**Wild-type anastellin versus no treatment: conditioned medium of human coronary artery smooth muscle cells**

Anastellin is a recombinant fragment of the first type III module of fibronectin that mimics a partly unfolded folding intermediate and can make fibronectin polymerise. Primary human coronary artery smooth muscle cells in serum-free basal medium were exposed to 30 µM wild-type anastellin for 24 hours or left untreated. Anastellin was removed from the medium by nickel affinity capture of its histidine tag before the secreted proteins were compared.

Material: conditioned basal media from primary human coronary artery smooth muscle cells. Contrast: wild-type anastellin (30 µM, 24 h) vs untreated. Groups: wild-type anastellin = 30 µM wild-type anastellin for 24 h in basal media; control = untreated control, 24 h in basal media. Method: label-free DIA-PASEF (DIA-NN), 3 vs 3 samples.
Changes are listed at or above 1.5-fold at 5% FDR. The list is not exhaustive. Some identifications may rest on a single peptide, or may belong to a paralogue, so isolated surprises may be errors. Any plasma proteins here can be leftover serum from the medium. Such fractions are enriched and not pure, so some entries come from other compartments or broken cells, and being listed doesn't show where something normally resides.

Of 621 proteins compared, 80 were higher and 129 lower in “wild-type anastellin” than in “control”.

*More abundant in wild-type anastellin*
- CXCL6 (C-X-C motif chemokine 6) [P80162]: 26×, 3/3 agree
- CXCL1 (Growth-regulated alpha protein) [P09341]: 6.4×, 3/3 agree
- IL6 (Interleukin-6) [P05231]: 5.3×, 3/3 agree
- CCN2 (CCN family member 2) [P29279]: 5.3×, 3/3 agree
- CSF3 (Granulocyte colony-stimulating factor) [P09919]: 5×, 2/2 agree
- COL4A1 (Collagen alpha-1(IV) chain) [P02462]: 4.5×, 3/3 agree
- DNASE2 (Deoxyribonuclease-2-alpha) [O00115]: 4.5×, 3/3 agree
- CXCL5 (C-X-C motif chemokine 5) [P42830]: 4.1×, 3/3 agree
- SERPING1 (Plasma protease C1 inhibitor) [P05155]: 4×, 3/3 agree
- CCDC80 (Coiled-coil domain-containing protein 80) [Q76M96]: 3.9×, 3/3 agree
- LOX (Protein-lysine 6-oxidase) [P28300]: 3.8×, 3/3 agree
- TFPI2 (Tissue factor pathway inhibitor 2) [P48307]: 3.6×, 3/3 agree
- TPP1 (Tripeptidyl-peptidase 1) [O14773]: 3.6×, 3/3 agree
- B2M (Beta-2-microglobulin) [P61769]: 3.5×, 3/3 agree
- IGFBP7 (Insulin-like growth factor-binding protein 7) [Q16270]: 3.4×, 3/3 agree
- CST3 (Cystatin-C) [P01034]: 3.4×, 3/3 agree
- PCOLCE (Procollagen C-endopeptidase enhancer 1) [Q15113]: 3.1×, 3/3 agree
- RRBP1 (Ribosome-binding protein 1) [Q9P2E9]: 3.1×, 3/3 agree
- EPDR1 (Mammalian ependymin-related protein 1) [Q9UM22]: 3.1×, 3/3 agree
- GNS (N-acetylglucosamine-6-sulfatase) [P15586]: 2.9×, 3/3 agree
- TIMP1 (Metalloproteinase inhibitor 1) [P01033]: 2.7×, 3/3 agree
- AK1 (Adenylate kinase isoenzyme 1) [P00568]: 2.7×, 3/3 agree
- TIMP2 (Metalloproteinase inhibitor 2) [P16035]: 2.6×, 3/3 agree
- B4GALT1 (Beta-1,4-galactosyltransferase 1) [P15291]: 2.6×, 3/3 agree
- VASN (Vasorin) [Q6EMK4]: 2.5×, 3/3 agree
- UBE2V2/UBE2V1 (Ubiquitin-conjugating enzyme E2 variant 2) [Q15819]: 2.5×, 3/3 agree
- COL1A2 (Collagen alpha-2(I) chain) [P08123]: 2.5×, 3/3 agree
- IGF2R (Cation-independent mannose-6-phosphate receptor) [P11717]: 2.5×, 3/3 agree
- PLBD2 (Putative phospholipase B-like 2) [Q8NHP8]: 2.4×, 3/3 agree
- PGK2 (Phosphoglycerate kinase 2) [P07205]: 2.4×, 3/3 agree
- SERPINE2 (Glia-derived nexin) [P07093]: 2.4×, 3/3 agree
- DPP7 (Dipeptidyl peptidase 2) [Q9UHL4]: 2.3×, 3/3 agree
- CLN5 (Bis(monoacylglycero)phosphate synthase CLN5) [O75503]: 2.3×, 3/3 agree
- SIRPA (Tyrosine-protein phosphatase non-receptor type substrate 1) [P78324]: 2.3×, 3/3 agree
- COL4A2 (Collagen alpha-2(IV) chain) [P08572]: 2.3×, 3/3 agree
- CYCS (Cytochrome c) [P99999]: 2.2×, 3/3 agree
- MAN1A1 (Mannosyl-oligosaccharide 1,2-alpha-mannosidase IA) [P33908]: 2.2×, 3/3 agree
- ENO1 (Alpha-enolase) [P06733]: 2.2×, 3/3 agree
- TAGLN (Transgelin) [Q01995]: 2.2×, 3/3 agree
- NPC2 (NPC intracellular cholesterol transporter 2) [P61916]: 2.2×, 3/3 agree
- MMP2 (72 kDa type IV collagenase) [P08253]: 2.2×, 3/3 agree
- ENO2/ENO3/ENO1 (Gamma-enolase) [P09104]: 2.1×, 3/3 agree
- COL22A1 (Collagen alpha-1(XXII) chain) [Q8NFW1]: 2.1×, 3/3 agree
- C3 (Complement C3) [P01024]: 2.1×, 3/3 agree
- COL3A1 (Collagen alpha-1(III) chain) [P02461]: 2.1×, 3/3 agree
- PAPPA (Pappalysin-1) [Q13219]: 2.1×, 3/3 agree
- ALDOC (Fructose-bisphosphate aldolase C) [P09972]: 2×, 3/3 agree
- COL1A1 (Collagen alpha-1(I) chain) [P02452]: 2×, 3/3 agree
- NME2/NME2P1/NME1 (Nucleoside diphosphate kinase B) [P22392]: 2×, 3/3 agree
- CTSZ (Cathepsin Z) [Q9UBR2]: 2×, 3/3 agree
- ALDOA (Fructose-bisphosphate aldolase A) [P04075]: 2×, 3/3 agree
- CDH2 (Cadherin-2) [P19022]: 2×, 3/3 agree
- PFN1 (Profilin-1) [P07737]: 1.9×, 3/3 agree
- SERPINF1 (Pigment epithelium-derived factor) [P36955]: 1.9×, 3/3 agree
- TAGLN2 (Transgelin-2) [P37802]: 1.9×, 3/3 agree
- ARPC5 (Actin-related protein 2/3 complex subunit 5) [O15511]: 1.8×, 3/3 agree
- CHI3L1 (Chitinase-3-like protein 1) [P36222]: 1.8×, 3/3 agree
- EFEMP1 (EGF-containing fibulin-like extracellular matrix protein 1) [Q12805]: 1.8×, 3/3 agree
- MSN/EZR/RDX (Moesin) [P26038]: 1.8×, 3/3 agree
- PRDX6 (Peroxiredoxin-6) [P30041]: 1.7×, 3/3 agree
- HEXB (Beta-hexosaminidase subunit beta) [P07686]: 1.7×, 3/3 agree
- CPQ (Carboxypeptidase Q) [Q9Y646]: 1.7×, 3/3 agree
- ARHGDIA (Rho GDP-dissociation inhibitor 1) [P52565]: 1.7×, 3/3 agree
- SPARC (SPARC) [P09486]: 1.7×, 3/3 agree
- COL5A2 (Collagen alpha-2(V) chain) [P05997]: 1.7×, 3/3 agree
- ECM1 (Extracellular matrix protein 1) [Q16610]: 1.7×, 3/3 agree
- PGAM1 (Phosphoglycerate mutase 1) [P18669]: 1.7×, 3/3 agree
- HSPA13 (Heat shock 70 kDa protein 13) [P48723]: 1.6×, 3/3 agree
- MMP3 (Stromelysin-1) [P08254]: 1.6×, 3/3 agree
- COL6A2 (Collagen alpha-2(VI) chain) [P12110]: 1.6×, 3/3 agree
- IGFBP6 (Insulin-like growth factor-binding protein 6) [P24592]: 1.6×, 3/3 agree
- AP2A1 (AP-2 complex subunit alpha-1) [O95782]: 1.6×, 3/3 agree
- ACTR3 (Actin-related protein 3) [P61158]: 1.6×, 3/3 agree
- COL6A1 (Collagen alpha-1(VI) chain) [P12109]: 1.5×, 3/3 agree
- CTSD (Cathepsin D) [P07339]: 1.5×, 3/3 agree
- CTSL (Procathepsin L) [P07711]: 1.5×, 3/3 agree

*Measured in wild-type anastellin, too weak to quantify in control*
- CXCL10 (C-X-C motif chemokine 10) [P02778]: 3/3 replicates
- CFB (Complement factor B) [P00751]: 3/3 replicates
- CCL2 (C-C motif chemokine 2) [P13500]: 3/3 replicates
- CFH (Complement factor H) [P08603]: 3/3 replicates

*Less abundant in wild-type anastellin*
- PTX3 (Pentraxin-related protein PTX3) [P26022]: 26×, 3/3 agree
- HSP90B1 (Endoplasmin) [P14625]: 11×, 3/3 agree
- VCAN (Versican core protein) [P13611]: 11×, 3/3 agree
- YWHAG (14-3-3 protein gamma) [P61981]: 6.5×, 3/3 agree
- CLTCL1/CLTC (Clathrin heavy chain 2) [P53675]: 6×, 3/3 agree
- LAMA4 (Laminin subunit alpha-4) [Q16363]: 5.7×, 3/3 agree
- CALR (Calreticulin) [P27797]: 5.7×, 3/3 agree
- ANXA6 (Annexin A6) [P08133]: 5.5×, 3/3 agree
- C1QBP (Complement component 1 Q subcomponent-binding protein, mitochondrial) [Q07021]: 5.4×, 2/2 agree
- CLEC11A (C-type lectin domain family 11 member A) [Q9Y240]: 5.4×, 2/2 agree
- ACTN1 (Alpha-actinin-1) [P12814]: 5.1×, 3/3 agree
- NID2 (Nidogen-2) [Q14112]: 4.9×, 3/3 agree
- PSMA4 (Proteasome subunit alpha type-4) [P25789]: 4.7×, 3/3 agree
- HSP90AA2P/HSP90AA1/HSP90AB1/… (Heat shock protein HSP 90-alpha A2) [Q14568]: 4.7×, 3/3 agree
- FN1 (Fibronectin) [P02751]: 4.6×, 3/3 agree
- ANXA5 (Annexin A5) [P08758]: 4.4×, 3/3 agree
- MVP (Major vault protein) [Q14764]: 4.3×, 2/2 agree
- RPS8 (Small ribosomal subunit protein eS8) [P62241]: 4.3×, 2/2 agree
- LAMB1 (Laminin subunit beta-1) [P07942]: 4.2×, 3/3 agree
- YWHAE (14-3-3 protein epsilon) [P62258]: 4.2×, 3/3 agree
- VIM (Vimentin) [P08670]: 4×, 3/3 agree
- GPC1 (Glypican-1) [P35052]: 3.9×, 3/3 agree
- ACTN4/ACTN1 (Alpha-actinin-4) [O43707]: 3.9×, 3/3 agree
- ANXA2/ANXA2P2 (Annexin A2) [P07355]: 3.8×, 3/3 agree
- EEF1A1P5/EEF1A1 (Putative elongation factor 1-alpha-like 3) [Q5VTE0]: 3.8×, 3/3 agree
- HSP90AB1 (Heat shock protein HSP 90-beta) [P08238]: 3.8×, 3/3 agree
- TUBA3E/TUBA3C/TUBA1A/… (Tubulin alpha-3E chain) [Q6PEY2]: 3.7×, 3/3 agree
- LAMC1 (Laminin subunit gamma-1) [P11047]: 3.7×, 3/3 agree
- VCP (Transitional endoplasmic reticulum ATPase) [P55072]: 3.7×, 3/3 agree
- KPNB1 (Importin subunit beta-1) [Q14974]: 3.6×, 3/3 agree
- TUBB4B/TUBB4A/TUBB (Tubulin beta-4B chain) [P68371]: 3.6×, 3/3 agree
- ITGA5 (Integrin alpha-5) [P08648]: 3.6×, 2/2 agree
- SDCBP (Syntenin-1) [O00560]: 3.4×, 3/3 agree
- GNB2 (Guanine nucleotide-binding protein G(I)/G(S)/G(T) subunit beta-2) [P62879]: 3.4×, 3/3 agree
- CEMIP (Cell migration-inducing and hyaluronan-binding protein) [Q8WUJ3]: 3.4×, 2/2 agree
- EIF4A1/EIF4A2 (Eukaryotic initiation factor 4A-I) [P60842]: 3.4×, 3/3 agree
- CAT (Catalase) [P04040]: 3.3×, 3/3 agree
- CCT8 (T-complex protein 1 subunit theta) [P50990]: 3.3×, 3/3 agree
- PTMA (Prothymosin alpha) [P06454]: 3.3×, 2/2 agree
- CSF1 (Macrophage colony-stimulating factor 1) [P09603]: 3.3×, 2/2 agree
- SCGB1D2 (Secretoglobin family 1D member 2) [O95969]: 3.2×, 3/3 agree
- HSPB1 (Heat shock protein beta-1) [P04792]: 3.2×, 3/3 agree
- RHOB/RHOA/RHOC (Rho-related GTP-binding protein RhoB) [P62745]: 3.1×, 3/3 agree
- RHOC (Rho-related GTP-binding protein RhoC) [P08134]: 3.1×, 2/2 agree
- RAB1B/RAB13/RAB1C/… (Ras-related protein Rab-1B) [Q9H0U4]: 3.1×, 3/3 agree
- FLNB (Filamin-B) [O75369]: 3.1×, 3/3 agree
- RPLP2 (Large ribosomal subunit protein P2) [P05387]: 3×, 3/3 agree
- GNB1 (Guanine nucleotide-binding protein G(I)/G(S)/G(T) subunit beta-1) [P62873]: 2.9×, 3/3 agree
- GNAO1/GNAI2/GNAI1/… (Guanine nucleotide-binding protein G(o) subunit alpha) [P09471]: 2.9×, 3/3 agree
- LGALS1 (Galectin-1) [P09382]: 2.9×, 3/3 agree
- ANXA7 (Annexin A7) [P20073]: 2.8×, 2/2 agree
- GNAI2 (Guanine nucleotide-binding protein G(i) subunit alpha-2) [P04899]: 2.8×, 3/3 agree
- AGRN (Agrin) [O00468]: 2.8×, 3/3 agree
- CFL1/CFL2 (Cofilin-1) [P23528]: 2.8×, 3/3 agree
- YWHAZ (14-3-3 protein zeta/delta) [P63104]: 2.8×, 3/3 agree
- MAT2A (S-adenosylmethionine synthase isoform type-2) [P31153]: 2.8×, 3/3 agree
- PSMA1 (Proteasome subunit alpha type-1) [P25786]: 2.7×, 3/3 agree
- PRKCSH (Glucosidase 2 subunit beta) [P14314]: 2.7×, 3/3 agree
- PSMA6 (Proteasome subunit alpha type-6) [P60900]: 2.7×, 3/3 agree
- GNA11/GNA14/GNAQ (Guanine nucleotide-binding protein subunit alpha-11) [P29992]: 2.6×, 3/3 agree
- ANXA1 (Annexin A1) [P04083]: 2.6×, 3/3 agree
- PSMA7 (Proteasome subunit alpha type-7) [O14818]: 2.6×, 3/3 agree
- EIF6 (Eukaryotic translation initiation factor 6) [P56537]: 2.6×, 3/3 agree
- PSMB2 (Proteasome subunit beta type-2) [P49721]: 2.5×, 3/3 agree
- TPM4 (Tropomyosin alpha-4 chain) [P67936]: 2.5×, 3/3 agree
- LGALS3BP (Galectin-3-binding protein) [Q08380]: 2.5×, 3/3 agree
- TCP1 (T-complex protein 1 subunit alpha) [P17987]: 2.5×, 2/2 agree
- CD81 (CD81 antigen) [P60033]: 2.5×, 3/3 agree
- PDIA4 (Protein disulfide-isomerase A4) [P13667]: 2.5×, 3/3 agree
- MFGE8 (Lactadherin) [Q08431]: 2.5×, 2/2 agree
- ACTA2/POTEKP/ACTG1/… (Actin, aortic smooth muscle) [P62736]: 2.4×, 3/3 agree
- CD44 (CD44 antigen) [P16070]: 2.4×, 3/3 agree
- YWHAQ/YWHAB/YWHAZ/… (14-3-3 protein theta) [P27348]: 2.4×, 3/3 agree
- EFEMP2 (EGF-containing fibulin-like extracellular matrix protein 2) [O95967]: 2.4×, 2/2 agree
- RACK1 (Small ribosomal subunit protein RACK1) [P63244]: 2.4×, 3/3 agree
- AZGP1 (Zinc-alpha-2-glycoprotein) [P25311]: 2.4×, 3/3 agree
- P4HB (Protein disulfide-isomerase) [P07237]: 2.4×, 3/3 agree
- FKBP10 (Peptidyl-prolyl cis-trans isomerase FKBP10) [Q96AY3]: 2.4×, 3/3 agree
- ACTG1/ACTB (Actin, cytoplasmic 2) [P63261]: 2.3×, 3/3 agree
- PSMA5 (Proteasome subunit alpha type-5) [P28066]: 2.3×, 3/3 agree
- ATP1A3/ATP1A1/ATP1A2/… (Sodium/potassium-transporting ATPase subunit alpha-3) [P13637]: 2.2×, 3/3 agree
- PSMB1 (Proteasome subunit beta type-1) [P20618]: 2.2×, 3/3 agree
- PSMB5 (Proteasome subunit beta type-5) [P28074]: 2.2×, 3/3 agree
- TUBA1B/TUBA1A/TUBA1C (Tubulin alpha-1B chain) [P68363]: 2.2×, 3/3 agree
- RNH1 (Ribonuclease inhibitor) [P13489]: 2.2×, 3/3 agree
- S100A8 (Protein S100-A8) [P05109]: 2.1×, 3/3 agree
- RPS3 (Small ribosomal subunit protein uS3) [P23396]: 2.1×, 3/3 agree
- ITGA2 (Integrin alpha-2) [P17301]: 2×, 3/3 agree
- NT5E (5'-nucleotidase) [P21589]: 2×, 3/3 agree
- THY1 (Thy-1 membrane glycoprotein) [P04216]: 2×, 2/2 agree
- S100A9 (Protein S100-A9) [P06702]: 2×, 3/3 agree
- BLMH (Bleomycin hydrolase) [Q13867]: 2×, 3/3 agree
- PSMB4 (Proteasome subunit beta type-4) [P28070]: 2×, 3/3 agree
- CLIC1 (Chloride intracellular channel protein 1) [O00299]: 2×, 3/3 agree
- LAMP1 (Lysosome-associated membrane glycoprotein 1) [P11279]: 1.9×, 3/3 agree
- PSMA2 (Proteasome subunit alpha type-2) [P25787]: 1.9×, 3/3 agree
- SLPI (Antileukoproteinase) [P03973]: 1.9×, 3/3 agree
- CD9 (CD9 antigen) [P21926]: 1.9×, 3/3 agree
- ITGB1 (Integrin beta-1) [P05556]: 1.9×, 3/3 agree
- PSMB6 (Proteasome subunit beta type-6) [P28072]: 1.9×, 3/3 agree
- GGCT (Gamma-glutamylcyclotransferase) [O75223]: 1.8×, 3/3 agree
- CAPNS1 (Calpain small subunit 1) [P04632]: 1.8×, 3/3 agree
- TPM3/TPM2/TPM1/… (Tropomyosin alpha-3 chain) [P06753]: 1.8×, 3/3 agree
- ISLR (Immunoglobulin superfamily containing leucine-rich repeat protein) [O14498]: 1.8×, 3/3 agree
- PSMA3 (Proteasome subunit alpha type-3) [P25788]: 1.8×, 3/3 agree
- CAPZA1/CAPZA2 (F-actin-capping protein subunit alpha-1) [P52907]: 1.8×, 3/3 agree
- FLNA (Filamin-A) [P21333]: 1.7×, 3/3 agree
- ARG1 (Arginase-1) [P05089]: 1.7×, 3/3 agree
- YWHAB (14-3-3 protein beta/alpha) [P31946]: 1.7×, 3/3 agree
- LYZ (Lysozyme C) [P61626]: 1.7×, 3/3 agree
- ANPEP (Aminopeptidase N) [P15144]: 1.7×, 3/3 agree
- PKM (Pyruvate kinase PKM) [P14618]: 1.6×, 3/3 agree
- PDIA3 (Protein disulfide-isomerase A3) [P30101]: 1.6×, 3/3 agree
- EDIL3 (EGF-like repeat and discoidin I-like domain-containing protein 3) [O43854]: 1.5×, 3/3 agree

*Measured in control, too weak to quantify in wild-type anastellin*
- DCN (Decorin) [P07585]: 3/3 replicates
- SRGN (Serglycin) [P10124]: 3/3 replicates
- SDC4 (Syndecan-4) [P31431]: 3/3 replicates
- FKBP9P1/FKBP9 (Putative FK506-binding protein 9-like protein) [Q75LS8]: 3/3 replicates
- SRPX (Sushi repeat-containing protein SRPX) [P78539]: 3/3 replicates
- ARCN1 (Coatomer subunit delta) [P48444]: 3/3 replicates
- SDC1 (Syndecan-1) [P18827]: 3/3 replicates
- RPL12 (Large ribosomal subunit protein uL11) [P30050]: 3/3 replicates
- TUBB3/TUBB6 (Tubulin beta-3 chain) [Q13509]: 3/3 replicates
- SRM (Spermidine synthase) [P19623]: 3/3 replicates
- RPL18 (Large ribosomal subunit protein eL18) [Q07020]: 3/3 replicates
- SRPX2 (Sushi repeat-containing protein SRPX2) [O60687]: 3/3 replicates
- RPL27A (Large ribosomal subunit protein uL15) [P46776]: 3/3 replicates
- NRP1 (Neuropilin-1) [O14786]: 3/3 replicates
- COPG1 (Coatomer subunit gamma-1) [Q9Y678]: 3/3 replicates

Inflammatory mediators rise with treatment, among them interleukin-6, CXCL1, CXCL5, CXCL6 and G-CSF, while CXCL10, CCL2 and complement factors B and H were detected only with anastellin. Matrix-related proteins go both ways: collagen IV, lysyl oxidase and TIMP1/2 increase, whereas fibronectin, laminin subunits, nidogen-2, versican and pentraxin-3 decrease and decorin was not detected after treatment. Because anastellin was removed by affinity capture, proteins that bind it could have been removed along with it.